## Mus musculus Emc2 – ER membrane protein complex subunit 2 (entries 1 to 180 of 360)

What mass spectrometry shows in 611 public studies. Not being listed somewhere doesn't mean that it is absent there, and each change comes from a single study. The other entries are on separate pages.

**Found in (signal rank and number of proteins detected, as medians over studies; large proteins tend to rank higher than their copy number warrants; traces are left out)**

  forebrain excitatory neurons	no. 560 of 4700 (1 study)
  Purkinje cells	no. 490 of 2600 (1 study)
  kidney tubules	no. 780 of 6100 (2 studies, 760 to 800)
  liver-recruited macrophages	no. 740 of 4600 (1 study)
  gonadal adipose tissue	no. 900 of 6400 (1 study)
  intestinal epithelial cells	no. 1100 of 7300 (1 study)
  J774A.1 cells	no. 990 of 5900 (1 study)
  IMG microglial cells	no. 1200 of 7700 (2 studies, 760 to 1600)
  inhibitory forebrain neurons	no. 860 of 3800 (1 study)
  Neuro-2a cells	no. 1000 of 5200 (4 studies, 480 to 1300)
  primary neurons	no. 1400 of 9200 (1 study)
  cortical GFP-negative cells	no. 930 of 3900 (2 studies, 860 to 1000)
  activated CD4+ T cells	no. 1000 of 4600 (2 studies, 890 to 1200)
  cortical cultures (Mus musculus with Human alphaherpesvirus 1)	no. 970 of 4100 (1 study)
  dorsal root ganglion	no. 1300 of 7900 (3 studies, 1000 to 2300)
  primary myoblasts	no. 1100 of 5000 (2 studies, 880 to 1400)
  cortical cultures	no. 1100 of 4200 (1 study)
  skeletal muscle fibers	no. 710 of 1800 (1 study)
  pancreas	no. 1400 of 7400 (2 studies, 1300 to 1600)
  cultured microglia	no. 1400 of 7000 (1 study)
  cardiac outflow tract	no. 1300 of 6200 (1 study)
  cardiomyocytes	no. 1300 of 5800 (2 studies, 1200 to 1400)
  Th17 cells	no. 1300 of 6000 (1 study)
  macrophages	no. 1300 of 5500 (2 studies)
  gonadal white adipose tissue	no. 570 of 1000 (1 study)
  MEF cells	no. 1300 of 5100 (1 study)
  tenocytes	no. 1400 of 6200 (1 study)
  spinal cord macrophages	no. 1600 of 8400 (1 study)
  spinal cord neural stem cells	no. 1300 of 5400 (1 study)
  pancreatic epithelial cells	no. 1300 of 5400 (1 study)
  gastric epithelial cells	no. 1200 of 4400 (1 study)
  splenic red pulp macrophages	no. 1500 of 6400 (1 study)
  cerebral microvessels	no. 870 of 2300 (1 study)
  kidney glomerulus	no. 1700 of 8800 (1 study)
  small intestine epithelium	no. 1200 of 4200 (2 studies, 930 to 1500)
  NCU10K cells	no. 1100 of 3600 (1 study)
  astrocytes	no. 1600 of 6800 (2 studies, 1200 to 1900)
  subcutaneous white adipose tissue	no. 1500 of 6100 (3 studies, 1300 to 2200)
  hematopoietic progenitor cells	no. 1500 of 6600 (1 study)
  dentate gyrus	no. 1300 of 4700 (1 study)
  visceral adipose tissue	no. 1500 of 6300 (2 studies, 1500 to 1600)
  gonadal white adipocytes	no. 1700 of 7600 (1 study)
  stomach	no. 1700 of 7700 (3 studies, 1700 to 2500)
  C2C12 cells	no. 1500 of 6100 (2 studies, 1300 to 1700)
  GT1-7 cells	no. 1200 of 3700 (1 study)
  hippocampal neurons	no. 1700 of 7300 (2 studies, 1600 to 1800)
  microglia	no. 1500 of 5600 (10 studies, middle half 1200 to 1800)
  lung fibroblasts	no. 1700 of 7100 (1 study)
  Pfa1 cells	no. 1300 of 4100 (1 study)
  RAW264.7 cells	no. 1400 of 5100 (4 studies, 1000 to 2000)
  MIN6 cells	no. 1900 of 8300 (1 study)
  subcutaneous adipose tissue	no. 1600 of 6200 (2 studies)
  small cell lung cancer cells	no. 1600 of 5700 (1 study)
  Hepa 1-6 cells	no. 1800 of 7800 (1 study)
  orthotopic ovarian tumor	no. 640 of 930 (1 study)
  peritoneal macrophages	no. 1700 of 6800 (1 study)
  BV-2 cells	no. 1700 of 6200 (3 studies, 1600 to 3300)
  pulmonary artery smooth muscle cells	no. 990 of 2200 (1 study)
  brain endothelial cells	no. 1400 of 4300 (5 studies, 570 to 2000)
  glomerulus	no. 1500 of 5100 (4 studies, 1400 to 2900)
  BMA3.1A7 cells	no. 1600 of 5500 (1 study)
  spinal cord stem cell cultures	no. 1500 of 4900 (1 study)
  kidney medullary cells	no. 1400 of 4200 (1 study)
  podocytes	no. 1600 of 5500 (2 studies, 1300 to 1900)
  bone marrow-derived dendritic cells (Mus musculus with Murine coronavirus)	no. 1100 of 2600 (1 study)
  cecal submucosal edema	no. 980 of 2100 (1 study)
  cortical neurons	no. 1600 of 5500 (7 studies, 1100 to 4400)
  3T3-L1 adipocytes	no. 1000 of 2200 (1 study)
  mIMCD-3 cells	no. 1600 of 5100 (2 studies, 1300 to 1900)
  bone marrow inflammatory monocytes	no. 1800 of 6700 (1 study)
  large intestine	no. 1900 of 7300 (1 study)
  B16 cells	no. 1700 of 5600 (1 study)
  MPC3 cells	no. 1100 of 2500 (1 study)
  quadriceps muscle	no. 1300 of 3100 (3 studies, 1100 to 1900)
  immortalized macrophages	no. 1600 of 4900 (1 study)
  hepatoma cells	no. 2100 of 8600 (1 study)
  sperm	no. 1500 of 4600 (2 studies, 1100 to 2000)
  brown adipose tissue	no. 1500 of 4600 (9 studies, middle half 1300 to 1900)
  Paneth cells (Mus musculus with Salmonella enterica)	no. 1600 of 4600 (1 study)
  lymph node fibroblastic reticular cells	no. 1200 of 2800 (1 study)
  Paneth cells	no. 1600 of 4600 (1 study)
  CLU177 cells	no. 1500 of 4100 (1 study)
  embryonic fibroblasts	no. 1600 of 5000 (25 studies, middle half 1400 to 2000)
  Hoxb8-derived macrophages	no. 1700 of 5100 (2 studies)
  glomeruli	no. 2300 of 9700 (1 study)
  pericytes	no. 1700 of 5000 (1 study)
  skeletal muscle	no. 1400 of 3600 (13 studies, middle half 1300 to 1900)
  Y1 cells	no. 1400 of 3400 (1 study)
  epididymal white adipose tissue	no. 1700 of 4800 (5 studies, 1000 to 1800)
  spermatocytes	no. 2000 of 7000 (1 study)
  paw skin	no. 2000 of 6900 (2 studies, 1800 to 2300)
  thoracic aorta	no. 2200 of 7900 (1 study)
  liver	no. 1700 of 5100 (75 studies, middle half 1400 to 2100)
  C2C12 myotubes	no. 1500 of 3800 (3 studies, 670 to 2000)
  thymus	no. 2200 of 7800 (3 studies, 1900 to 2300)
  hepatocytes	no. 1500 of 3900 (5 studies, 810 to 3100)
  superior mesenteric artery	no. 1200 of 2400 (1 study)
  bone marrow-derived macrophages	no. 1900 of 6100 (9 studies, middle half 1700 to 2400)
  alveolar macrophages	no. 1600 of 4000 (1 study)
  naive CD4+ T cells	no. 1600 of 4200 (2 studies, 1500 to 1700)
  bone marrow-derived dendritic cells	no. 1300 of 2900 (2 studies, 1000 to 1700)
  mast cells	no. 2000 of 6600 (1 study)
  osteoclasts	no. 1500 of 3400 (1 study)
  AML12 cells	no. 1900 of 5800 (2 studies, 1700 to 2100)
  kidney	no. 1900 of 5700 (21 studies, middle half 1700 to 2400)
  bone marrow	no. 2200 of 7600 (2 studies, 1600 to 2800)
  left atrium	no. 1900 of 5300 (2 studies, 1600 to 2100)
  neocortex	no. 1800 of 5100 (1 study)
  granulosa cells	no. 1500 of 3200 (1 study)
  head	no. 2000 of 5800 (1 study)
  right atrium	no. 1900 of 5500 (2 studies, 1600 to 2200)
  Hoxb8-derived neutrophils	no. 1600 of 3900 (1 study)
  adipose tissue	no. 2100 of 6500 (1 study)
  LM3 cells	no. 2000 of 5800 (1 study)
  CD4+ T cells	no. 2200 of 7100 (7 studies, 1600 to 3400)
  lung tumor	no. 1900 of 5000 (2 studies, 1600 to 2100)
  colon	no. 1800 of 4800 (7 studies, 1400 to 3100)
  jejunum	no. 2200 of 6700 (2 studies, 1900 to 2500)
  bEnd.3 cells	no. 2000 of 5300 (2 studies, 1800 to 2100)
  alveolar type 2 cells	no. 1600 of 3700 (1 study)
  fibroblasts	no. 2100 of 6400 (2 studies, 1900 to 2400)
  retinal progenitor cells	no. 1800 of 4700 (1 study)
  Hoxb8 progenitor cells	no. 1900 of 4800 (1 study)
  CD8+ T cells	no. 2200 of 6600 (13 studies, middle half 1900 to 2400)
  KPK cells	no. 1600 of 3700 (1 study)
  cancer-associated fibroblasts	no. 2000 of 5500 (1 study)
  blastocyst	no. 1800 of 4400 (3 studies, 1500 to 2500)
  cerebellum	no. 1800 of 4500 (10 studies, middle half 1400 to 2200)
  KP-1 cells	no. 1600 of 3600 (1 study)
  prostate	no. 1500 of 3100 (2 studies, 1500 to 1600)
  CT26 cells	no. 1300 of 2100 (1 study)
  iKras PDAC cells	no. 2000 of 5100 (1 study)
  pancreatic islets	no. 2300 of 7200 (4 studies, 1700 to 3800)
  skin	no. 2100 of 5500 (2 studies, 1600 to 2500)
  tibialis anterior muscle	no. 1500 of 3000 (1 study)
  NSC-34 cells	no. 2200 of 6300 (1 study)
  submandibular gland	no. 1700 of 3900 (1 study)
  anterior presomitic mesoderm	no. 2500 of 7500 (1 study)
  induced regulatory T cells	no. 1800 of 3800 (1 study)
  intestinal organoids	no. 2100 of 5300 (2 studies, 1900 to 2300)
  oocytes	no. 2000 of 4700 (2 studies)
  posterior presomitic mesoderm	no. 2500 of 7400 (1 study)
  mixed forebrain culture	no. 1700 of 3300 (1 study)
  calvarial osteoblasts	no. 2000 of 4800 (1 study)
  primary hepatocytes	no. 2000 of 4900 (2 studies, 1700 to 2400)
  lung	no. 2300 of 6000 (16 studies, middle half 1900 to 2600)
  EpH4 cells	no. 1200 of 1800 (1 study)
  somites	no. 2500 of 7500 (1 study)
  midbrain	no. 2100 of 5100 (1 study)
  back skin	no. 1800 of 3600 (1 study)
  muscle satellite cells	no. 1500 of 2700 (1 study)
  CGR8 cells	no. 2300 of 6000 (1 study)
  muscle-tendon junction	no. 1700 of 3400 (1 study)
  cortical astrocytes	no. 2400 of 6500 (1 study)
  brainstem	no. 2100 of 5000 (2 studies, 1500 to 2600)
  cortico-hippocampal neurons	no. 1800 of 3800 (1 study)
  mammary tumor cells	no. 1500 of 2700 (1 study)
  pluripotent stem cells	no. 2500 of 7000 (1 study)
  right ventricle	no. 2100 of 4900 (3 studies, 1700 to 2300)
  tail tendon	no. 1400 of 2300 (1 study)
  colon epithelial cells	no. 2000 of 4700 (5 studies, 1400 to 3900)
  prefrontal cortex	no. 2400 of 6300 (2 studies, 2200 to 2600)
  blood progenitor cells	no. 2700 of 8300 (1 study)
  Pfa1 embryonic fibroblasts	no. 1600 of 2800 (1 study)
  TtT/GF cells	no. 1300 of 2000 (1 study)
  MutuDC cells	no. 2400 of 6400 (1 study)
  reprogrammed hepatocytes	no. 1900 of 3800 (1 study)
  hippocampal CA pyramidal cell layer	no. 1900 of 3800 (1 study)
  soleus muscle	no. 2100 of 4900 (4 studies, 1300 to 2400)
  retina	no. 2100 of 4600 (8 studies, middle half 1900 to 2300)
  colon epithelium (Mus musculus with Citrobacter rodentium)	no. 2400 of 6300 (1 study)
  diaphragm	no. 2400 of 6100 (1 study)
  intestinal crypts	no. 1900 of 3800 (2 studies, 1700 to 2000)
  spleen	no. 2700 of 7500 (9 studies, middle half 2400 to 3200)
  pre-B cells	no. 1700 of 3100 (1 study)
  Th2 cells	no. 2600 of 7200 (2 studies, 2200 to 3000)
  mesangial cells	no. 1800 of 3500 (1 study)
  N9 microglia	no. 2500 of 6300 (1 study)
  neural stem cells	no. 2000 of 4000 (3 studies, 1400 to 2500)
  immortalized bone marrow-derived macrophages	no. 2100 of 4400 (5 studies, 1400 to 2700)